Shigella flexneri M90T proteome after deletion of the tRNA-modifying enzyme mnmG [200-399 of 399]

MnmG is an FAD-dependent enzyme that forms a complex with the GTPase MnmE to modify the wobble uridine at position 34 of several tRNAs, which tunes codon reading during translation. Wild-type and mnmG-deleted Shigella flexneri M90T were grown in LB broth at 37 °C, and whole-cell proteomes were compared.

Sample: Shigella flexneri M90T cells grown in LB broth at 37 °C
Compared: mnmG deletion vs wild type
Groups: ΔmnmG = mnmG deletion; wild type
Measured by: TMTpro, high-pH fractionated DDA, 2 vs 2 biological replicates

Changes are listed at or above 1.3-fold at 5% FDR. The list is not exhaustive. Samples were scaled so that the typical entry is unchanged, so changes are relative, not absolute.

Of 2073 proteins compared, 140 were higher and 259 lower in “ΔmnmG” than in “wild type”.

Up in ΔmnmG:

| Gene | Protein id | Description | Fold | Consistent replicates |
| --- | --- | --- | --- | --- |
| bdcA | QCC33152.1 | SDR family oxidoreductase | 1.4× | 2/2 |
| EKN05_013430 | QCC32458.1 | succinate dehydrogenase iron-sulfur subunit | 1.4× | 2/2 |
| nagE | QCC32421.1 | PTS N-acetyl glucosamine transporter subunitIIABC | 1.4× | 2/2 |
| EKN05_011410 | QCC32131.1 | tyrosine-protein kinase | 1.4× | 2/2 |
| yggT | QCC30470.1 | osmotic shock tolerance protein YggT | 1.4× | 2/2 |
| prfB | QCC30530.1 | peptide chain release factor 2 | 1.3× | 2/2 |
| qseG | QCC30810.1 | two-component system QseEF-associated lipoproteinQseG | 1.3× | 2/2 |
| puuR | QCC31845.1 | HTH-type transcriptional regulator PuuR | 1.3× | 2/2 |
| mioC | QCC33535.1 | FMN-binding protein MioC | 1.3× | 2/2 |
| EKN05_020570 | QCC33608.1 | thioesterase family protein | 1.3× | 2/2 |
| EKN05_019850 | QCC33488.1 | 2-dehydro-3-deoxygalactonokinase | 1.3× | 2/2 |
| EKN05_014505 | QCC32622.1 | trigger factor | 1.3× | 2/2 |
| EKN05_010395 | QCC31974.1 | glycine zipper family protein | 1.3× | 2/2 |
| zapD | QCC32910.1 | cell division protein ZapD | 1.3× | 2/2 |
| gltX | QCC30935.1 | glutamate--tRNA ligase | 1.3× | 2/2 |
| aroK | QCC33859.1 | shikimate kinase AroK | 1.3× | 2/2 |
| infC | QCC31696.1 | translation initiation factor IF-3 | 1.3× | 2/2 |
| EKN05_016025 | QCC32877.1 | RNA polymerase-binding transcription factor DksA | 1.3× | 2/2 |
| fabD | QCC32036.1 | ACP S-malonyltransferase | 1.3× | 2/2 |
| EKN05_023585 | QCC34297.1 | hypothetical protein | 1.3× | 2/2 |
| EKN05_002690 | QCC30795.1 | IS3 family transposase | 1.3× | 2/2 |
| crp | QCC33890.1 | cAMP-activated global transcriptional regulatorCRP | 1.3× | 2/2 |
| EKN05_005250 | QCC31218.1 | uridine kinase | 1.3× | 2/2 |
| EKN05_007165 | QCC31479.1 | DUF465 domain-containing protein | 1.3× | 2/2 |
| recX | QCC30637.1 | recombination regulator RecX | 1.3× | 2/2 |
| ratA | QCC30604.1 | type II toxin-antitoxin system toxin RatA | 1.3× | 2/2 |
| truB | QCC34042.1 | tRNA pseudouridine(55) synthase TruB | 1.3× | 2/2 |
| EKN05_007860 | QCC31576.1 | electron transport complex subunit E | 1.3× | 2/2 |
| rpmG | QCC33428.1 | 50S ribosomal protein L33 | 1.3× | 2/2 |
| EKN05_016100 | QCC32890.1 | hypoxanthine phosphoribosyltransferase | 1.3× | 2/2 |
| EKN05_014795 | QCC32672.1 | AroM family protein | 1.3× | 2/2 |
| tyrP | QCC31348.1 | tyrosine transporter TyrP | 1.3× | 2/2 |
| fabA | QCC32159.1 | bifunctional 3-hydroxydecanoyl-ACP | 1.3× | 2/2 |
| arsR | QCC33749.1 | arsenical resistance operon transcriptionalregulator ArsR | 1.3× | 2/2 |
| EKN05_003575 | QCC30938.1 | sensor domain-containing phosphodiesterase | 1.3× | 2/2 |
| rplJ | QCC33304.1 | 50S ribosomal protein L10 | 1.3× | 2/2 |
| cspE | QCC32380.1 | transcription antiterminator/RNA stabilityregulator CspE | 1.3× | 2/2 |
| purR | QCC31550.1 | HTH-type transcriptional repressor PurR | 1.3× | 2/2 |
| EKN05_017890 | QCC33179.1 | fructuronate reductase | 1.3× | 2/2 |
| napG | QCC31093.1 | ferredoxin-type protein NapG | 1.3× | 2/2 |
| EKN05_009020 | QCC31754.1 | ribonuclease D | 1.3× | 2/2 |

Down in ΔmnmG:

| Gene | Accession | Name | Fold | Consistent replicates |
| --- | --- | --- | --- | --- |
| groES | QCC33107.1 | co-chaperone GroES | 1.6× | 2/2 |
| EKN05_014770 | QCC32669.1 | fructokinase | 1.6× | 2/2 |
| gcvP | QCC30521.1 | aminomethyl-transferring glycine dehydrogenase | 1.6× | 2/2 |
| EKN05_021105 | QCC33696.1 | DUF1454 family protein | 1.5× | 2/2 |
| speB | QCC30485.1 | agmatinase | 1.5× | 2/2 |
| amyA | QCC31331.1 | alpha-amylase | 1.5× | 2/2 |
| narH | QCC31912.1 | nitrate reductase subunit beta | 1.5× | 2/2 |
| EKN05_024005 | QCC34337.1 | ShET2/EspL2 family type III secretion systemeffector toxin | 1.5× | 2/2 |
| lrp | QCC32223.1 | leucine-responsive transcriptional regulator Lrp | 1.5× | 2/2 |
| amn | QCC31273.1 | AMP nucleosidase | 1.5× | 2/2 |
| EKN05_023555 | QCC34295.1 | hypothetical protein | 1.5× | 2/2 |
| glgA | QCC33818.1 | glycogen synthase GlgA | 1.5× | 2/2 |
| EKN05_007745 | QCC31558.1 | ribonuclease T | 1.5× | 2/2 |
| EKN05_009475 | QCC31819.1 | alpha/beta hydrolase | 1.5× | 2/2 |
| EKN05_007295 | QCC31497.1 | nitrate reductase subunit alpha | 1.5× | 2/2 |
| EKN05_010940 | QCC32067.1 | YceI family protein | 1.5× | 2/2 |
| EKN05_024665 | QCC34404.1 | FliI/YscN family ATPase | 1.5× | 2/2 |
| EKN05_021875 | QCC33821.1 | glycerol-3-phosphate dehydrogenase | 1.5× | 2/2 |
| ilvC | QCC33565.1 | ketol-acid reductoisomerase | 1.5× | 2/2 |
| mpaA | QCC31823.1 | murein tripeptide amidase MpaA | 1.5× | 2/2 |
| EKN05_008965 | QCC31745.1 | DUF1315 family protein | 1.5× | 2/2 |
| EKN05_010045 | QCC31913.1 | nitrate reductase subunit alpha | 1.5× | 2/2 |
| hyaB | QCC32140.1 | Ni/Fe-hydrogenase large subunit | 1.5× | 2/2 |
| EKN05_024680 | QCC34407.1 | YopN family type III secretion system gatekeepersubunit | 1.5× | 2/2 |
| fruA | QCC31127.1 | PTS fructose transporter subunit IIBC | 1.5× | 2/2 |
| rlmE | QCC34032.1 | 23S rRNA (uridine(2552)-2'-O)-methyltransferaseRlmE | 1.5× | 2/2 |
| EKN05_019570 | QCC33448.1 | DUF4102 domain-containing protein | 1.5× | 2/2 |
| EKN05_008845 | QCC31728.1 | sulfurtransferase | 1.5× | 2/2 |
| nadE | QCC31712.1 | ammonia-dependent NAD(+) synthetase | 1.5× | 2/2 |
| ahr | QCC33164.1 | NADPH-dependent aldehyde reductase Ahr | 1.5× | 2/2 |
| aceA | QCC33282.1 | isocitrate lyase | 1.5× | 2/2 |
| sodC | QCC31564.1 | superoxide dismutase | 1.5× | 2/2 |
| panM | QCC33795.1 | aspartate 1-decarboxylase autocleavage activatorPanM | 1.5× | 2/2 |
| rfbC | QCC31241.1 | dTDP-4-dehydrorhamnose 3,5-epimerase | 1.5× | 2/2 |
| EKN05_019200 | QCC33386.1 | aldehyde dehydrogenase | 1.5× | 2/2 |
| EKN05_018120 | QCC33220.1 | aromatic amino acid transaminase | 1.5× | 2/2 |
| yegD | QCC31212.1 | molecular chaperone | 1.5× | 2/2 |
| allR | QCC32560.1 | HTH-type transcriptional repressor AllR | 1.5× | 2/2 |
| yacG | QCC32911.1 | DNA gyrase inhibitor YacG | 1.5× | 2/2 |
| ldcC | QCC32840.1 | lysine decarboxylase LdcC | 1.5× | 2/2 |
| EKN05_024705 | QCC34412.1 |  | 1.5× | 2/2 |
| dsbA | QCC33640.1 | thiol:disulfide interchange protein DsbA | 1.5× | 2/2 |
| katE | QCC31705.1 | catalase HPII | 1.5× | 2/2 |
| chaB | QCC31920.1 | putative cation transport regulator ChaB | 1.5× | 2/2 |
| macB | QCC32232.1 | macrolide ABC transporter ATP-binding | 1.5× | 2/2 |
| arsC | QCC30863.1 | arsenate reductase (glutaredoxin) | 1.4× | 2/2 |
| feoB | QCC33840.1 | Fe(2+) transporter permease subunit FeoB | 1.4× | 2/2 |
| mlaC | QCC34020.1 | phospholipid-binding protein MlaC | 1.4× | 2/2 |
| hypE | QCC30671.1 | hydrogenase maturation carbamoyl dehydrataseHypE | 1.4× | 2/2 |
| EKN05_009520 | QCC31828.1 | YcjX family protein | 1.4× | 2/2 |
| EKN05_002815 | QCC30813.1 | serine hydroxymethyltransferase | 1.4× | 2/2 |
| EKN05_004590 | QCC31116.1 | ABC transporter substrate-binding protein | 1.4× | 2/2 |
| proC | QCC32676.1 | pyrroline-5-carboxylate reductase | 1.4× | 2/2 |
| EKN05_019660 | QCC33458.1 | IucA/IucC family siderophore biosynthesisprotein | 1.4× | 2/2 |
| metE | QCC33616.1 | 5-methyltetrahydropteroyltriglutamate--homocysteineS-methyltransferase | 1.4× | 2/2 |
| fbaA | QCC30500.1 | class II fructose-bisphosphate aldolase | 1.4× | 2/2 |
| sufE | QCC31532.1 | cysteine desulfuration protein SufE | 1.4× | 2/2 |
| EKN05_012420 | QCC32299.1 | DNA starvation/stationary phase protectionprotein | 1.4× | 2/2 |
| EKN05_002570 | QCC30774.1 | tRNA/rRNA methyltransferase | 1.4× | 2/2 |
| EKN05_017970 | QCC33193.1 | glucose-6-phosphate isomerase | 1.4× | 2/2 |
| EKN05_024650 | QCC34401.1 | surface presentation of antigens protein SpaO | 1.4× | 2/2 |
| EKN05_024500 | QCC34387.1 | autotransporter outer membrane beta-barreldomain-containing protein | 1.4× | 2/2 |
| fabI | QCC31856.1 | enoyl-ACP reductase FabI | 1.4× | 2/2 |
| ampH | QCC32686.1 | D-alanyl-D-alanine-carboxypeptidase/endopeptidaseAmpH | 1.4× | 2/2 |
| ilvI | QCC32930.1 | acetolactate synthase 3 large subunit | 1.4× | 2/2 |
| glpA | QCC31063.1 | anaerobic glycerol-3-phosphate dehydrogenasesubunit A | 1.4× | 2/2 |
| EKN05_009095 | QCC31768.1 | PTS mannose transporter subunit IID | 1.4× | 2/2 |
| pyrH | QCC32855.1 | UMP kinase | 1.4× | 2/2 |
| EKN05_024760 | QCC34421.1 | chaperone protein IpgA | 1.4× | 2/2 |
| smpB | QCC30605.1 | SsrA-binding protein SmpB | 1.4× | 2/2 |
| feoA | QCC33841.1 | ferrous iron transporter A | 1.4× | 2/2 |
| EKN05_014250 | QCC32574.1 | glutaminase | 1.4× | 2/2 |
| EKN05_012030 | QCC32233.1 | MacA family efflux pump subunit | 1.4× | 2/2 |
| cbpA | QCC32114.1 | curved DNA-binding protein | 1.4× | 2/2 |
| glgX | QCC33816.1 | glycogen debranching protein GlgX | 1.4× | 2/2 |
| EKN05_018810 | QCC33326.1 | AraC family transcriptional regulator | 1.4× | 2/2 |
| EKN05_022220 | QCC33888.1 | aspartate aminotransferase family protein | 1.4× | 2/2 |
| gpmM | QCC33407.1 | 2,3-bisphosphoglycerate-independentphosphoglycerate mutase | 1.4× | 2/2 |
| bioD | QCC31613.1 | ATP-dependent dethiobiotin synthetase BioD | 1.4× | 2/2 |
| glgB | QCC33815.1 | 1,4-alpha-glucan branching enzyme | 1.4× | 2/2 |
| purC | QCC30879.1 | phosphoribosylaminoimidazolesuccinocarboxamidesynthase | 1.4× | 2/2 |
| EKN05_023360 | QCC34090.1 | DUF883 domain-containing protein | 1.4× | 2/2 |
| EKN05_011765 | QCC32194.1 | hypothetical protein | 1.4× | 2/2 |
| EKN05_018135 | QCC33221.1 | YjbQ family protein | 1.4× | 2/2 |
| selB | QCC33388.1 | selenocysteinyl-tRNA-specific translationelongation factor SelB | 1.4× | 2/2 |
| EKN05_012210 | QCC32263.1 | GrxA family glutaredoxin | 1.4× | 2/2 |
| tpiA | QCC33695.1 | triose-phosphate isomerase | 1.4× | 2/2 |
| EKN05_011565 | QCC32160.1 | ribosome modulation factor | 1.4× | 2/2 |
| EKN05_010195 | QCC31941.1 | alpha,alpha-trehalase | 1.4× | 2/2 |
| pyrI | QCC33148.1 | aspartate carbamoyltransferase regulatorysubunit | 1.4× | 2/2 |
| EKN05_014685 | QCC32654.1 | DUF3251 domain-containing protein | 1.4× | 2/2 |
| potF | QCC32258.1 | spermidine/putrescine ABC transportersubstrate-binding protein PotF | 1.4× | 2/2 |
| ilvA | QCC33563.1 | threonine ammonia-lyase, biosynthetic | 1.4× | 2/2 |
| guaC | QCC32908.1 | GMP reductase | 1.4× | 2/2 |
| argB | QCC33321.1 | acetylglutamate kinase | 1.4× | 2/2 |
| serC | QCC32206.1 | 3-phosphoserine/phosphohydroxythreoninetransaminase | 1.4× | 2/2 |
| dhaR | QCC31937.1 | PTS-dependent dihydroxyacetone kinase operontranscriptional regulator DhaR | 1.4× | 2/2 |
| panC | QCC32882.1 | pantoate--beta-alanine ligase | 1.4× | 2/2 |
| glnE | QCC30400.1 | bifunctional [glutamate--ammonialigase]-adenylyl-L-tyrosine | 1.4× | 2/2 |
| EKN05_017760 | QCC33163.1 | DUF853 domain-containing protein | 1.4× | 2/2 |
| yieH | QCC33510.1 | 6-phosphogluconate phosphatase | 1.4× | 2/2 |
| EKN05_021860 | QCC33819.1 | glycogen phosphorylase | 1.4× | 2/2 |
| EKN05_017330 | QCC33094.1 | succinate dehydrogenase/fumarate reductaseiron-sulfur subunit | 1.4× | 2/2 |
| EKN05_005165 | QCC31205.1 | DUF1508 domain-containing protein | 1.4× | 2/2 |
| EKN05_020515 | QCC33597.1 | DUF484 domain-containing protein | 1.4× | 2/2 |
| EKN05_008580 | QCC31689.1 | glutathione peroxidase | 1.4× | 2/2 |
| curA | QCC31493.1 | NADPH-dependent curcumin/dihydrocurcuminreductase | 1.4× | 2/2 |
| thiB | QCC32937.1 | thiamine ABC transporter substrate bindingsubunit | 1.4× | 2/2 |
| EKN05_014300 | QCC32583.1 | acetyl esterase | 1.3× | 2/2 |
| moaA | QCC32328.1 | GTP 3',8-cyclase MoaA | 1.3× | 2/2 |
| metC | QCC30431.1 | cystathionine beta-lyase | 1.3× | 2/2 |
| EKN05_019650 | QCC33456.1 | IucA/IucC family siderophore biosynthesisprotein | 1.3× | 2/2 |
| malQ | QCC33830.1 | 4-alpha-glucanotransferase | 1.3× | 2/2 |
| dppA | QCC33726.1 | dipeptide ABC transporter substrate-bindingprotein DppA | 1.3× | 2/2 |
| argG | QCC34037.1 | argininosuccinate synthase | 1.3× | 2/2 |
| pykF | QCC31535.1 | pyruvate kinase PykF | 1.3× | 2/2 |
| ribB | QCC30405.1 | 3,4-dihydroxy-2-butanone-4-phosphate synthase | 1.3× | 2/2 |
| ldtE | QCC31533.1 | L,D-transpeptidase LdtE | 1.3× | 2/2 |
| gltB | QCC34002.1 | glutamate synthase large subunit | 1.3× | 2/2 |
| otsB | QCC31356.1 | trehalose-phosphatase | 1.3× | 2/2 |
| EKN05_012560 | QCC32323.1 | Bax inhibitor-1/YccA family protein | 1.3× | 2/2 |
| EKN05_012140 | QCC32250.1 | arginine ABC transporter substrate-bindingprotein | 1.3× | 2/2 |
| leuB | QCC32932.1 | 3-isopropylmalate dehydrogenase | 1.3× | 2/2 |
| yghA | QCC30434.1 | NADP(+)-dependent aldehyde reductase | 1.3× | 2/2 |
| EKN05_024670 | QCC34405.1 | surface presentation of antigens protein SpaK | 1.3× | 2/2 |
| EKN05_000500 | QCC30448.1 | bifunctional glutathionylspermidine | 1.3× | 2/2 |
| wrbA | QCC32110.1 | NAD(P)H:quinone oxidoreductase | 1.3× | 2/2 |
| sufD | QCC31530.1 | Fe-S cluster assembly protein SufD | 1.3× | 2/2 |
| EKN05_017260 | QCC33086.1 | bifunctional ADP-dependent NAD(P)H-hydrate | 1.3× | 2/2 |
| EKN05_008980 | QCC31748.1 | D-hexose-6-phosphate mutarotase | 1.3× | 2/2 |
| EKN05_012130 | QCC32248.1 | lipoprotein | 1.3× | 2/2 |
| cca | QCC30397.1 | fused tRNA nucleotidyltransferase/2',3'-cyclic | 1.3× | 2/2 |
| EKN05_013050 | QCC32397.1 | zinc ribbon-containing protein | 1.3× | 2/2 |
| cyaA | QCC33592.1 | class I adenylate cyclase | 1.3× | 2/2 |
| moaD | QCC32325.1 | molybdopterin synthase sulfur carrier subunit | 1.3× | 2/2 |
| sufS | QCC31531.1 | cysteine desulfurase SufS | 1.3× | 2/2 |
| sufA | QCC31527.1 | Fe-S cluster assembly scaffold SufA | 1.3× | 2/2 |
| pdeB | QCC32602.1 | cyclic-guanylate-specific phosphodiesterase PdeB | 1.3× | 2/2 |
| EKN05_014400 | QCC32603.1 | DUF1428 domain-containing protein | 1.3× | 2/2 |
| glnB | QCC30812.1 | nitrogen regulatory protein P-II | 1.3× | 2/2 |
| rpoH | QCC33793.1 | RNA polymerase sigma factor RpoH | 1.3× | 2/2 |
| EKN05_023120 | QCC34048.1 | LLM class flavin-dependent oxidoreductase | 1.3× | 2/2 |
| gapA | QCC31747.1 | glyceraldehyde-3-phosphate dehydrogenase | 1.3× | 2/2 |
| ltaE | QCC32241.1 | low-specificity L-threonine aldolase | 1.3× | 2/2 |
| glgC | QCC33817.1 | glucose-1-phosphate adenylyltransferase | 1.3× | 2/2 |
| aroA | QCC32205.1 | 3-phosphoshikimate 1-carboxyvinyltransferase | 1.3× | 2/2 |
| EKN05_010785 | QCC32041.1 | septum formation inhibitor Maf | 1.3× | 2/2 |
| EKN05_003955 | QCC31004.1 | IS3-like element IS2 family transposase | 1.3× | 2/2 |
| pheT | QCC31692.1 | phenylalanine--tRNA ligase subunit beta | 1.3× | 2/2 |
| sicA | QCC34423.1 | type III secretion system translocator chaperoneSicA | 1.3× | 2/2 |
| EKN05_009705 | QCC31857.1 | CMD domain-containing protein | 1.3× | 2/2 |
| ygjG | QCC30384.1 | putrescine aminotransferase | 1.3× | 2/2 |
| EKN05_004695 | QCC31136.1 | YeiH family protein | 1.3× | 2/2 |
| EKN05_022210 | QCC33886.1 | putative adenosine monophosphate-proteintransferase Fic | 1.3× | 2/2 |
| purF | QCC31002.1 | amidophosphoribosyltransferase | 1.3× | 2/2 |
| EKN05_024655 | QCC34402.1 | surface presentation of antigens protein SpaN | 1.3× | 2/2 |
| nfsB | QCC32533.1 | oxygen-insensitive NAD(P)H nitroreductase | 1.3× | 2/2 |
| glpX | QCC33349.1 | class II fructose-bisphosphatase | 1.3× | 2/2 |
| EKN05_001240 | QCC30564.1 | amino-acid N-acetyltransferase | 1.3× | 2/2 |